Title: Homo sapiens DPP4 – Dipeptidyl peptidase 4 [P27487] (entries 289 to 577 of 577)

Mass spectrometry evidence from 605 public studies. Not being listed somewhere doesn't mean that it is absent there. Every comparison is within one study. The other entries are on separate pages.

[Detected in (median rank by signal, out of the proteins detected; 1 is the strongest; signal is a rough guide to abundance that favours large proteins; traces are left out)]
* blood outgrowth endothelial cells | rank 3400 of 8300 (1 study)
* fibroblasts (Homo sapiens with human cytomegalovirus) | rank 3100 of 6600 (1 study)
* vertebra | rank 2900 of 5700 (1 study)
* LNCaP cells | rank 2700 of 5000 (2 studies)
* skeletal muscle | rank 2700 of 4900 (2 studies, 2400 to 3100)
* 293T cells | rank 3400 of 7600 (1 study)
* astrocytes (Homo sapiens with Severe acute respiratory syndrome coronavirus 2) | rank 2900 of 5600 (1 study)
* thoracic aorta | rank 3300 of 6800 (1 study)
* brain endothelial cells | rank 3700 of 8500 (1 study)
* aortic valve | rank 2500 of 3800 (1 study)
* MDA-MB-231 cells | rank 3400 of 7000 (3 studies, 2000 to 4200)
* SW48 cells | rank 2300 of 3400 (1 study)
* 293T cells (Homo sapiens with Severe acute respiratory syndrome coronavirus 2) | rank 3500 of 7600 (1 study)
* bone marrow mesenchymal stem cells | rank 3400 of 7100 (1 study)
* HK-2 cells (Homo sapiens with Severe acute respiratory syndrome coronavirus 2) | rank 2700 of 4300 (1 study)
* colon mucosa | rank 2800 of 4600 (2 studies, 2700 to 2900)
* OVCAR-3 cells | rank 3500 of 7300 (1 study)
* BT-549 cells | rank 3600 of 7500 (1 study)
* astrocytes (Homo sapiens with Human immunodeficiency virus 1 with Severe acute respiratory syndrome coronavirus 2) | rank 3100 of 5600 (1 study)
* ovarian tumor | rank 3700 of 7700 (2 studies, 3200 to 4200)
* LNCaP AI cells | rank 3500 of 6700 (1 study)
* colon organoids | rank 3200 of 5400 (2 studies, 1600 to 4700)
* skull bone marrow | rank 2800 of 4300 (1 study)
* HFFF-TERT fibroblasts (Homo sapiens with human cytomegalovirus) | rank 3300 of 5800 (1 study)
* rectal cancer | rank 2700 of 4000 (1 study)
* myocardium | rank 3400 of 6000 (1 study)
* iPSC-derived astrocytes | rank 3600 of 6900 (2 studies, 3600 to 3700)
* osteosarcoma cells | rank 3700 of 7100 (1 study)
* H441 cells | rank 3900 of 7600 (3 studies, 1600 to 5500)
* interventricular septum | rank 3400 of 5400 (1 study)
* pelvis | rank 3400 of 5400 (1 study)
* cardiac organoids | rank 3300 of 5000 (2 studies, 2300 to 4200)
* vertebra bone marrow | rank 3400 of 5400 (1 study)
* articular chondrocytes | rank 3900 of 7200 (1 study)
* GAMG cells | rank 3800 of 6600 (1 study)
* transplanted colon organoids | rank 4100 of 6700 (1 study)
* iPSC-derived endothelial cells | rank 4400 of 6700 (1 study)
* mammary xenograft tumor (Homo sapiens with Mus musculus) | rank 4800 of 8100 (1 study)
* EA.hy926 cells | rank 4900 of 7900 (2 studies, 4500 to 5400)
* MDA-MB-468 cells | rank 5300 of 8800 (2 studies, 4600 to 5900)
* induced neurons | rank 5500 of 8700 (2 studies, 4400 to 6600)
* HEK293 cells | rank 6500 of 11000 (1 study)
* head and neck squamous cell carcinoma tumor | rank 6100 of 9200 (1 study)
* SK-MEL-28 cells | rank 7000 of 11000 (1 study)

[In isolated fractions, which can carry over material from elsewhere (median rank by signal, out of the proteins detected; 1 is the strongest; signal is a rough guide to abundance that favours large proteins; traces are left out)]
* Caco-2 cells, extracellular vesicles | rank 5 of 1700 (1 study)
* pancreatic stellate cells, cell surface | rank 13 of 1800 (1 study)
* HF-TERT fibroblasts, cell surface (Homo sapiens with human cytomegalovirus) | rank 14 of 1700 (1 study)
* amniotic fluid, extracellular vesicles | rank 25 of 3400 (3 studies, 13 to 48)
* Caco-2 cells, membranes | rank 29 of 2600 (1 study)
* HFFF-TERT fibroblasts, cell surface | rank 28 of 1900 (2 studies, 27 to 29)
* feces, insoluble pellet (microbial community with Homo sapiens) | rank 4 of 30 (1 study)
* CD4+ T cells, cell surface | rank 19 of 420 (1 study)
* wastewater, soluble fraction (Homo sapiens with Sus scrofa with Gallus gallus with Bos taurus with Rattus norvegicus with Mus musculus) | rank 24 of 620 (1 study)
* trophectoderm stem cells, cell surface | rank 32 of 1000 (1 study)
* endometrial tumor, extracellular vesicles | rank 32 of 900 (1 study)
* primary NK cells, extracellular vesicles | rank 45 of 1700 (1 study)
* trophectoderm stem cells, extracellular vesicles | rank 57 of 2300 (1 study)
* HepG2 cells, mitochondria | rank 51 of 1700 (1 study)
* saliva, extracellular vesicles | rank 43 of 900 (2 studies, 34 to 52)
* kidney organoids, cell surface | rank 33 of 350 (1 study)
* dermal fibroblasts, microfibrils | rank 33 of 270 (1 study)
* IMR-90 cells, lysosomes | rank 75 of 1300 (1 study)
* virions (Human betaherpesvirus 5 with Homo sapiens) | rank 110 of 2800 (1 study)
* MRC-5 cells, extracellular vesicles | rank 64 of 830 (1 study)
* engineered vascular tissue, soluble extract | rank 210 of 8100 (1 study)
* vascular smooth muscle cells, extracellular vesicles | rank 120 of 2300 (2 studies, 100 to 140)
* urine, extracellular vesicles | rank 91 of 1000 (12 studies, middle half 28 to 180)
* Caco-2 cells, culture medium | rank 140 of 2100 (2 studies)
* foreskin fibroblasts, nucleus | rank 220 of 4500 (1 study)
* LoVo cells, extracellular vesicles | rank 140 of 2000 (1 study)
* AsPC-1 cells, culture medium | rank 130 of 1300 (1 study)
* glomerulus, cellular fraction | rank 170 of 2300 (1 study)
* iPSC-derived cardiomyocytes, culture medium | rank 140 of 1500 (1 study)
* kidney tubulointerstitium, cellular fraction | rank 180 of 2000 (1 study)
* foreskin fibroblasts, cytoplasm | rank 350 of 5900 (1 study)
* COLO 205 cells, extracellular vesicles | rank 210 of 2100 (1 study)
* pancreatic cancer cell lines, cell surface | rank 310 of 3600 (1 study)
* regulatory T cells, extracellular vesicles | rank 150 of 840 (1 study)
* lung, extracellular vesicles | rank 230 of 1800 (1 study)
* KM12L4a cells, culture medium | rank 280 of 2700 (1 study)
* HT-29 cells, extracellular vesicles | rank 260 of 2300 (1 study)
* appendix, lysosome-enriched fraction | rank 260 of 2100 (1 study)
* fibroblasts, virions (human cytomegalovirus with Homo sapiens) | rank 110 of 400 (1 study)
* dermis, salt-extractable matrix | rank 150 of 640 (1 study)
* bronchoalveolar lavage fluid, depleted of abundant proteins | rank 210 of 1200 (2 studies, 160 to 250)
* 16HBE14o- cells, extracellular vesicles | rank 180 of 830 (1 study)
* adipocytes, mitochondria | rank 280 of 2000 (1 study)
* HT-1197 cells, amyloid fraction | rank 240 of 1500 (1 study)
* PC-3 cells, extracellular vesicles | rank 200 of 1000 (1 study)
* blood plasma, extracellular vesicles | rank 220 of 1300 (2 studies, 170 to 280)
* blood plasma, depleted of abundant proteins | rank 240 of 1300 (6 studies, 170 to 610)
* 3D bone model, culture medium | rank 320 of 2300 (1 study)
* nasal epithelial cells, mucus | rank 430 of 4000 (1 study)
* virions (Zaire ebolavirus with Homo sapiens) | rank 400 of 3300 (1 study)
* Huh7 cells, cytoplasm | rank 560 of 5700 (1 study)
* seminal plasma, extracellular vesicles | rank 380 of 2200 (1 study)
* kidney organoids, extracellular matrix | rank 470 of 3500 (1 study)
* bronchial epithelial cells, mucus | rank 500 of 4000 (1 study)
* ascites, extracellular vesicles | rank 310 of 1500 (1 study)
* dermal fibroblasts, extracellular matrix | rank 300 of 1400 (1 study)
* blood serum, depleted of abundant proteins | rank 270 of 1100 (2 studies, 230 to 300)
* breast adipose tissue, extracellular vesicles | rank 390 of 2300 (1 study)
* amniotic fluid, depleted of abundant proteins (Homo sapiens with Human cytomegalovirus) | rank 270 of 960 (1 study)
* skin, amyloid fibril extract | rank 410 of 1900 (1 study)
* pancreatic cancer cell lines, culture medium | rank 410 of 1800 (1 study)
* trophectoderm stem cells, nanovesicles | rank 450 of 2100 (1 study)
* colorectal cancer organoids, culture medium | rank 620 of 3700 (1 study)
* myotubes, culture medium | rank 570 of 2500 (1 study)
* MRC-5 cells, membranes | rank 610 of 2800 (1 study)
* fibroblasts, organelles | rank 960 of 6700 (1 study)
* LoVo cells, culture medium | rank 560 of 2100 (1 study)
* fibroblasts, mitochondria | rank 590 of 2300 (1 study)
* myoblasts, membranes | rank 670 of 3000 (1 study)
* Huh7 cells, nucleus | rank 810 of 4200 (1 study)
* adipose-derived mesenchymal stromal cells, culture medium | rank 800 of 3700 (2 studies, 180 to 1400)
* fibroblasts, organelles (Homo sapiens with Murine respirovirus) | rank 1100 of 6700 (1 study)
* liver, microsomes | rank 840 of 3800 (1 study)
* PNT2 cells, membranes | rank 780 of 3000 (1 study)
* 16HBE14o- cells, microvesicles (Homo sapiens with Mycobacteroides abscessus) | rank 1000 of 4500 (1 study)
* liver, low-speed pellet | rank 950 of 3600 (1 study)
* ASC52telo cells, extracellular vesicles | rank 1100 of 3700 (1 study)
* LS1034 cells, culture medium | rank 1400 of 5700 (1 study)
* IMR-90 cells, soluble fraction | rank 1800 of 7100 (1 study)
* engineered vascular tissue, ECM-enriched extract (guanidine) | rank 2300 of 7800 (1 study)

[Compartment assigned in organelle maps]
* plasma membrane | MRC-5 cells, fibroblasts, HFFF2 cells, SGBS adipocytes, SGBS preadipocytes

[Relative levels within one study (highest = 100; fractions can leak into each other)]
* kidney cancer cell lines 100, liver cancer cell lines 50, thyroid cancer cells 42, large intestine cancer cell lines 26, down to biliary tract cancer cell lines 6
* hCMEC/D3 cells plasma membrane 100, hCMEC/D3 cells crude membranes 51, HBMEC/ciB cells plasma membrane 9, HBMEC/ciB cells crude membranes 7
* HCC70 cells 100, BT-549 cells 92, HCC1937 cells 41, HCC1187 cells 31, down to LCC2 cells 19
* HCC38 cells 100, HCC1143 cells 15, HCC1419 cells 12, CAL-51 cells 12, down to SUM149PT cells 8
* hepatic stellate cells 100, hepatocytes 36, Kupffer cells 8, liver sinusoidal endothelial cells 8
* foreskin fibroblasts 100, induced pluripotent stem cells 9, embryoid bodies 8
* HT-29 cells 100, induced pluripotent stem cells 13, RKO cells 6
* foreskin fibroblasts 100, embryoid bodies 17, embryonic stem cells 15
* foreskin fibroblasts 100, embryoid bodies 19, embryonic stem cells 15
* TALL-104 cells 100, ALL-SIL cells 72, DND-41 cells 45, COG-LL-332h cells 43, down to MOLT-16 cells 3
* foreskin fibroblasts 100, 2102Ep cells 30
* Caco-2 cells membranes 100, PNT2 cells membranes 8
* HUVEC 100, iPSC-derived endothelial cells 27, induced pluripotent stem cells 5
* fractions of trophectoderm stem cells: extracellular vesicles 100, nanovesicles 8, whole 3
* stromal vascular fraction 100, white adipose tissue 29
* HepG2 cells 100, Hep3B cells 79, HuH-6 cells 60, Huh7 cells 39, down to PLC/PRF/5 cells 1
* NCI-H1975 cells 100
* AsPC-1 cells 100, SW1990 cells 12, HPAC cells 1
* HepG2 cells 100, GAMG cells 1, RKO cells 1, K562 cells 1, down to Jurkat cells 1
* HepG2 cells 100, Hep3B cells 79, Huh-6 cells 60, Huh7 cells 39, down to PH5CH-LTm cells 1
* IGROV1 cells 100, KURAMOCHI cells 79, JHOC-5 cells 25, SK-OV-3 cells 9
* terminal ileum 100, proximal colon 2

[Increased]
* human 1BR3-hTERT immortalized fibroblasts | 6 Gy irradiation (48 h) vs untreated, in PBRM1 knockout cells | 3.8-fold (n=2)
* human 22Rv1 prostate cancer cells vs human RWPE-1 benign prostate epithelial cells | 22Rv1 prostate cancer cells vs benign RWPE-1 cells, both in MEM | 8.4-fold (n=3)
* human A549 lung adenocarcinoma cells | bleomycin (60 ug/mL, 72 h) vs DMSO control | 1.9-fold (n=5)
* serum from human adults depleted of abundant proteins | 4 months after COVID-19 vs acute phase | 2-fold (n=16)
* chronically stimulated human primary CD8+ T cells expanded in culture | TWS119 (7 µmol/L) vs DMSO | 3-fold (n=3)
* cerebrospinal fluid from human patients | subarachnoid hemorrhage vs control | 1.9-fold (n=4)
* goblet cells of human colon organoids grown in vitro vs stem cells of human colon organoids grown in vitro | goblet cells vs stem cells | 1.5-fold (n=3)
* cultured human cells | FBL knockdown vs scrambled control, 96 h | 1.5-fold (n=3)
* normal human dermal fibroblasts cultured in vitro | conversion into adipocyte-like cells vs non-converted fibroblasts | 2.2-fold (n=6)
* conditioned medium of human DiFi colorectal cancer cells | 3D bioreactor vs 2D plate culture, exomeres | 14-fold (n=3)
* conditioned medium of human DiFi colorectal cancer cells | 3D bioreactor vs 2D plate culture, supermeres | quantified only in Supermere 3D (n=3)
* embryoid bodies differentiated from human hi12 iPSCs | SBDS siRNA vs AllStars control siRNA | 1.3-fold (n=3)
* human gingival fibroblasts cultured in vitro | HSV-1 infection 72 h vs 0 h | 1.6-fold (n=3)
* human GSC456 glioblastoma stem cells | YRDC knockdown vs control knockdown, both in high threonine medium | 2-fold (n=4)
* human HCC827 lung adenocarcinoma cells | gefitinib-resistant HCC827/GR vs parental HCC827 | 1.9-fold (n=3)
* human HT29 colorectal cancer cells | PHD2 and GSTP1 double knockout vs control | 3.3-fold (n=3)
* human Huh7 hepatoma cells | MERS-CoV infection (24 h) vs mock | 1.3-fold (n=3)
* NP-40-insoluble fraction of human IMR90 lung fibroblasts | replicative senescent vs proliferative | 2-fold (n=4)
* NP-40-insoluble fraction of human IMR90 lung fibroblasts | replicative senescent vs proliferative, both ATP-supplemented | 2.3-fold (n=4)
* NP-40-soluble fraction of human IMR90 lung fibroblasts | replicative senescent vs proliferative | 2.3-fold (n=4)
* NP-40-soluble fraction of human IMR90 lung fibroblasts | replicative senescent vs proliferative, both ATP-supplemented | 2.4-fold (n=4)
* total lysate of human IMR90 lung fibroblasts | replicative senescent vs proliferative | 2.5-fold (n=4)
* proliferative early-passage human IMR90 lung fibroblasts | Inflachromene (5 days) vs untreated | 2.9-fold (n=3)
* proliferative early-passage human IMR90 lung fibroblasts | serum starvation (0.01% FBS, 1 day) vs complete medium | 2.8-fold (n=3)
* human IMR90 lung fibroblasts | replicative senescence vs proliferative | 1.8-fold (n=4)
* human IMR90 lung fibroblasts | replicative senescence vs proliferative, both treated with 8 uM Bortezomib for 4 h | 1.6-fold (n=4)
* human iPSC-derived cells carrying doxycycline-inducible NGN2, cultured feeder-free | day 7 of neuronal induction vs undifferentiated iPSCs | 8.3-fold (n=3)
* human iPSC-derived cells carrying doxycycline-inducible NGN2, cultured feeder-free | day 14 of neuronal induction vs undifferentiated iPSCs | 6.4-fold (n=3)
* human iPSC-derived endothelial cells vs human induced pluripotent stem cells | iPSC-derived endothelial cells (day 21) vs undifferentiated iPSCs | 5.3-fold (n=3)
* human Ff-I01 iPSCs differentiated into hepatocyte-like cells in 2D culture | day 7 of differentiation vs day 0 iPSCs | 1.5-fold (n=3)
* human Ff-I01 iPSCs differentiated into hepatocyte-like cells in 2D culture | day 9 of differentiation vs day 0 iPSCs | 1.6-fold (n=3)
* human Ff-I01 iPSCs differentiated into hepatocyte-like cells in 2D culture | day 11 of differentiation vs day 0 iPSCs | 3.8-fold (n=3)
* human Ff-I01 iPSCs differentiated into hepatocyte-like cells in 2D culture | day 13 of differentiation vs day 0 iPSCs | 5.1-fold (n=3); this study has 2 more such comparisons
* human jejunal enteroids derived from adult stem cells | basal-out suspension culture vs Matrigel culture, both in differentiation medium for 6 days | 3.8-fold (n=4)
* human jejunal enteroids derived from adult stem cells | apical-out suspension culture vs Matrigel culture, both in differentiation medium for 6 days | 8.6-fold (n=4)
* human JMSU1 bladder cancer cells | erdafitinib-resistant vs parental | 5.6-fold (n=3)
* immortalized human KM155C25 skeletal muscle satellite cells | differentiation day 1 (24 h) vs proliferating myoblasts (day -1) | 1.9-fold (n=3)
* immortalized human KM155C25 skeletal muscle satellite cells | differentiation day 2 (48 h) vs proliferating myoblasts (day -1) | 1.8-fold (n=3)
* immortalized human KM155C25 skeletal muscle satellite cells | differentiation day 3 (72 h) vs proliferating myoblasts (day -1) | 1.5-fold (n=3)
* immortalized human KM155C25 skeletal muscle satellite cells | differentiation day 4 (96 h) vs proliferating myoblasts (day -1) | 1.5-fold (n=3)
* fresh-frozen tumour tissue from patients with liver or bile duct cancers | hepatocellular carcinoma vs intrahepatic cholangiocarcinoma on normal liver | 3.5-fold (n=6)
* immune cell-depleted cell pellets (tumor, hepatocyte and stromal cells) from liver tissue of patients with hepatocellular carcinoma | hepatocellular carcinoma tumor vs adjacent non-tumorous liver | 2.1-fold (n=29)
* RIPA-soluble protein fraction of human liver tissue | severe alcohol-related hepatitis vs alcohol-related cirrhosis | 1.9-fold (n=12)
* primary human myotubes differentiated in culture from skeletal muscle myoblasts in serum-free medium | IGF1 supplementation vs none, day 3 of differentiation | 3.6-fold (n=4)
* primary human myotubes differentiated in culture from skeletal muscle myoblasts in serum-free medium | IGF1 supplementation vs none, day 5 of differentiation | 3-fold (n=4)
* primary human myotubes differentiated in culture from skeletal muscle myoblasts in serum-free medium | IGF1 supplementation vs none, day 7 of differentiation | 2.4-fold (n=4)
* primary human myotubes differentiated in culture from skeletal muscle myoblasts in serum-free medium | IGF1 supplementation vs none, day 8 of differentiation | 2.4-fold (n=4); this study has 4 more such comparisons
* human NCI-H1944 lung adenocarcinoma cells | IFN-γ (24 h) vs no IFN-γ, both with negative control siRNA | 1.4-fold (n=3)
* human NCI-H1944 lung adenocarcinoma cells | IFN-γ (48 h) vs no IFN-γ, both with negative control siRNA | 1.7-fold (n=3)
* formalin-fixed paraffin-embedded pancreas tissue from people | pancreatoblastoma vs normal | 12-fold (n=9)
* formalin-fixed paraffin-embedded pancreas tissue from people | pancreatic ductal adenocarcinoma vs normal | 6.2-fold (n=9)
* human PC3 prostate cancer cells vs human RWPE-1 benign prostate epithelial cells | PC3 prostate cancer cells vs benign RWPE-1 cells, both in MEM | 4.2-fold (n=3)
* human RPE1 cells arrested in G1 with palbociclib | palbociclib 6 days vs 2 days | 3.5-fold (n=3)
* human RPE1 cells arrested in G1 with palbociclib | palbociclib alone (enlarged) vs palbociclib plus Torin1 for 6 days | 4.4-fold (n=3)
* human RPE1 cells arrested in G1 with palbociclib | enlarged cells vs contact-inhibited cells, both in palbociclib for 6 days | 1.8-fold (n=3)
* in vitro differentiated human SGBS adipocytes | 10 µM TBBPA vs DMSO (8 days) | 1.8-fold (n=4)
* skin tape strips from adults with moderate-to-severe atopic dermatitis, abrocitinib arm | abrocitinib 4 weeks vs before treatment, lesional skin | 1.9-fold (n=11)
* human SW1222 colorectal cancer cells | hypoxia vs normoxia, both at pH 7.4 | 2.2-fold (n=3)
* human SW1222 colorectal cancer cells | hypoxia vs normoxia, both at pH 6.4 | 2.1-fold (n=3)
* human T-5H-FC#1 myxoid liposarcoma model cells transduced with lentiviral shRNA, grown as adherent monolayer cultures | GPX1 shRNA knockdown vs non-targeting control shRNA | 3.4-fold (n=3)
* trophoblast organoids derived from human trophoblast stem cells | BAP1 overexpression vs control | 1.6-fold (n=3)
* human UOK257 renal carcinoma cells | FLCN-deficient vs FLCN-reconstituted | 5.7-fold (n=2)
* urine of adult people | CKD stage 3 vs healthy controls | 2.3-fold (n=6)
* tissue-engineered human veins | reconditioning with whole blood vs decellularized | 2.8-fold (n=15)
* human WI-38 fibroblast cells | aging vs control | 6.7-fold

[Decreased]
* human acute myeloid leukaemia cells | TGS1 knockdown vs control shRNA | 1.5-fold (n=3)
* extracellular vesicles isolated from human amniotic fluid | term vs second trimester gestation | 2.2-fold (n=6)
* blood plasma from adult human patients with a rare dermatological genetic disease vs blood plasma from adult human control patients | rare dermatological genetic disease patients vs control patients | 2.5-fold (n=5)
* blood plasma fractions of elderly patients after depletion of abundant proteins | activated platelet-rich plasma vs platelet-poor plasma | 1.5-fold (n=32)
* surgically resected breast tissue from patients with triple-negative breast cancer | triple-negative breast tumor vs matched adjacent non-tumor tissue | 3.9-fold (n=9)
* human C3A hepatocellular carcinoma cells | 3D culture vs 2D culture | 2.4-fold (n=3)
* colon tissue from colorectal cancer patients | colorectal cancer tumor vs adjacent normal tissue | 2.1-fold (n=45)
* adipocytes differentiated in culture from stromal vascular fraction cells of human subcutaneous adipose tissue | rosiglitazone vs solvent control | 1.9-fold (n=7)
* laser-microdissected epithelial cells from human fallopian tube lesions and high-grade serous carcinoma | invasive carcinoma vs FOXJ1-negative epithelium | 4.9-fold (n=6)
* differentiated human HepaRG cells | 5 µM chlordecone vs DMSO vehicle (24 h) | 1.7-fold (n=3)
* immature hepatocytes (day 16 of differentiation) derived from human embryonic stem cells | HNF4A DNA-binding domain deletion vs wild type, at day 16 | 1.5-fold (n=4)
* human induced pluripotent stem cells 201B7 vs human dermal fibroblasts HDF1388 in culture | iPSC 201B7 vs parental dermal fibroblasts | 13-fold (n=3)
* human K029A melanoma cells | chronic BRAF-inhibitor resistant vs parental, both DMSO-treated | 14-fold (n=3)
* adjacent non-tumour kidney tissue from patients with chromophobe renal cell carcinoma | chromophobe renal cell carcinoma tumour vs adjacent healthy kidney tissue | 5.7-fold (n=10)
* kidney organoids differentiated from human induced pluripotent stem cells | day 34 vs day 22 of differentiation | 1.7-fold (n=3)
* RIPA-soluble protein fraction of human liver tissue | severe alcohol-related hepatitis vs healthy liver | 1.6-fold (n=11)
* RIPA-soluble protein fraction of human liver tissue | alcohol-related cirrhosis vs healthy liver | 2.9-fold (n=11)
* early-stage non-small cell lung cancer tumours | squamous cell carcinoma vs adenocarcinoma | 2-fold (n=32)
* early-stage non-small cell lung cancer tumours | large cell carcinoma vs adenocarcinoma | 1.5-fold (n=22)
* early-stage non-small cell lung cancer tumours | large cell neuroendocrine carcinoma vs adenocarcinoma | 1.8-fold (n=10)
* human MRC-5 lung fibroblast cells | baicalein vs control, both stimulated with TGF-β1 | 1.8-fold (n=3)
* human PC-3 prostate cancer cells | long-term zinc treatment vs untreated | 2-fold (n=3)
* laser-microdissected cells from formalin-fixed prostate tissue of a patient with signet ring cell carcinoma | signet ring carcinoma cells vs non-cancerous epithelial cells | 4.1-fold (n=3)
* orthotopic tumours from human VCaP prostate cancer cells grown in the prostate of male nude mice | castration-resistant VCaP-CR vs hormone-naive VCaP tumours | 210-fold (n=3)
* human induced pluripotent stem cell-derived retinal pigment epithelium monolayers | 48 h after enzymatic dissociation vs undissociated monolayer | 1.3-fold (n=3)
* human RWPE-1 benign prostate epithelial cells | KSFM vs MEM culture medium in RWPE-1 cells | 2.1-fold (n=3)
* in vitro differentiated human SGBS adipocytes | rosiglitazone vs DMSO (8 days) | 1.7-fold (n=3)
* full-thickness skin biopsies from leg wounds of healthy older adults | 2 days after wounding vs 1 day after wounding | 1.4-fold (n=14)
* full-thickness skin biopsies from leg wounds of healthy older adults | 7 days after wounding vs 1 day after wounding | 2-fold (n=14)
* formalin-fixed paraffin-embedded soft tissue sarcoma tumours from patients | synovial sarcoma vs undifferentiated pleomorphic sarcoma | 1.7-fold (n=8)
* sonicate fluid from arthroplasty components removed at revision surgery from people | periprosthetic joint infection vs non-infectious arthroplasty failure | 2.5-fold (n=24)
* in vitro stimulated primary human T cells | chronic vs acute stimulation at day 6 | 3.6-fold (n=3)
* in vitro stimulated primary human T cells | chronic vs acute stimulation at day 8 | 7.6-fold (n=3)

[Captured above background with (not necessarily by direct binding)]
* extracellular vesicles from primary human adipose-derived stem/stromal cells cultured in serum-free medium vs conditioned medium of primary human adipose-derived stem/stromal cells cultured in serum-free medium | extracellular vesicles vs conditioned medium | quantified only in ASC vesicles (n=3)
* extracellular vesicles from primary human dermal fibroblasts cultured in serum-free medium vs conditioned medium of primary human dermal fibroblasts cultured in serum-free medium | extracellular vesicles vs conditioned medium | quantified only in DF vesicles (n=3)
* streptavidin pull-downs from human cells with doxycycline-induced NRAS Q61R expression after 14 days of senescence induction | 673A-Ald probe pull-down vs DMSO no-probe control | quantified only in 673A-Ald probe (n=4)
* primary high-grade serous ovarian cancer cells derived from patient ascites and cultured ex vivo | 3D spheres enriched for cancer stem cells vs adherent 2D culture | 6.1-fold (n=10)
* anti-HA pull-downs from human renal proximal tubule epithelial cells with CLCN5 deleted | HA-tagged wild-type ClC-5 pull-down vs control pull-down | 2.8-fold (n=3)
* NeutrAvidin pull-downs from polarized human T84 cell monolayers on transwell inserts | basolateral biotinylated pull-down vs non-biotinylated background | 33-fold (n=4)
* streptavidin pull-downs from human U87MG glioma cells | surface-biotinylated capture vs control capture, hypoxia | quantified only in Surface hypoxia (n=3)
* streptavidin pull-downs from human U87MG glioma cells | endocytosed biotinylated capture vs control capture, hypoxia | quantified only in Endocytosed hypoxia (n=3)

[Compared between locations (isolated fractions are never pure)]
* Homo sapiens | embryonal carcinoma cells vs foreskin fibroblasts | 3.1-fold lower (n=3)
* Homo sapiens A549 cells | late vs early endosomes, infected without amphotericin B | 1.8-fold higher (n=3)
* Homo sapiens | primary adipocytes vs stromal vascular fraction | 4.7-fold lower (n=7)
* FACS-sorted T cell populations from peripheral blood of healthy adult volunteers | MAIT cells vs non-MAIT CD3+ T cells | 16-fold higher (n=3)
* FACS-sorted T cell populations from peripheral blood of healthy adult volunteers | MAIT cells vs non-MAIT CD8+ T cells | 48-fold higher (n=3)
* Homo sapiens CD4+ T cells | membrane/organelle fraction vs cytosol, resting cells | 2.1-fold higher (n=3)
* Homo sapiens | CD8+ T cells vs B cells | quantified only in CD8 T cells (n=4)
* Homo sapiens | cultured fibroblasts vs cultured keratinocytes | quantified only in fibroblasts (n=5)
* conditioned medium of human DiFi colorectal cancer cells | exomeres vs extracellular vesicle pellet, 2D culture | 6.8-fold lower (n=3)
* conditioned medium of human DiFi colorectal cancer cells | supermeres vs extracellular vesicle pellet, 2D culture | quantified only in EV pellet 2D (n=3)
* conditioned medium of human DiFi colorectal cancer cells | exomeres vs extracellular vesicle pellet, 3D culture | 4.3-fold higher (n=3)
* conditioned medium of human DiFi colorectal cancer cells grown in a 3D hollow-fiber bioreactor | non-vesicular fraction vs small EVs | quantified only in Small EVs (n=4)
* Homo sapiens | embryonic stem cells vs foreskin fibroblasts | quantified only in Fibroblasts (n=3)
* laser-microdissected epithelial cells from human fallopian tube lesions and high-grade serous carcinoma | FOXJ1-positive vs FOXJ1-negative epithelium | 2.1-fold lower (n=25)
* laser-capture microdissected formalin-fixed lung tissue from humans | fibroblastic foci vs IPF alveoli | 4.8-fold lower (n=12)
* Homo sapiens | fibroblasts vs iPSCs | 11-fold higher (n=3)
* Homo sapiens | foreskin fibroblasts vs H9 embryonic stem cells | 6.6-fold higher (n=3)
* Homo sapiens | foreskin fibroblasts vs HS980 embryonic stem cells | 6.5-fold higher (n=3)
* Homo sapiens foreskin fibroblasts | nuclear vs cytoplasmic fraction, mock-infected | 2.2-fold higher (n=3)
* Homo sapiens plasma membrane | HBMEC/ciB vs hCMEC/D3 plasma membrane | 10-fold lower (n=3)
* Homo sapiens hCMEC/D3 cells | plasma membrane vs crude membrane in hCMEC/D3 cells | 1.9-fold higher (n=3)
* Homo sapiens | hepatic stellate cells vs hepatocytes | 2.9-fold higher (n=3)
* Homo sapiens | HepG2 cells vs PH5CH hepatocytes | quantified only in HepG2 (n=3)
* Homo sapiens | HT-29 cells vs iPSCs | 8-fold higher (n=3)
* Homo sapiens | HUVECs vs iPSCs | 17-fold higher (n=3)
* Homo sapiens | KURAMOCHI vs OVSAHO cells | 1.6-fold lower (n=6)
* Homo sapiens | KURAMOCHI vs NIHOVCAR3 cells | quantified only in KURAMOCHI (n=6)
* Homo sapiens | KURAMOCHI vs CAOV3 cells | 25-fold higher (n=6)
* Homo sapiens | liver sinusoidal endothelial cells vs hepatocytes | 4.6-fold lower (n=3)
* laser-microdissected formalin-fixed paraffin-embedded lung sections from people with idiopathic pulmonary fibrosis | blood vessels vs alveoli | 2.1-fold higher (n=3)
* Homo sapiens | monocytes vs CD8+ T cells | quantified only in CD8 T cells (n=4)
* Homo sapiens | islets vs exocrine tissue, non-pregnant | 2.2-fold higher (n=6)
* Homo sapiens | subacromial bursa vs supraspinatus tendon | 1.7-fold lower (n=7)
* Homo sapiens | fibroblast-like synoviocytes vs mesenchymal stromal cells | 90-fold higher (n=5)
* Homo sapiens trophectoderm stem cells | extracellular vesicles vs whole cell lysate | 30-fold higher (n=6)
* Homo sapiens | whole adipose tissue vs stromal vascular fraction | 3.3-fold lower (n=7)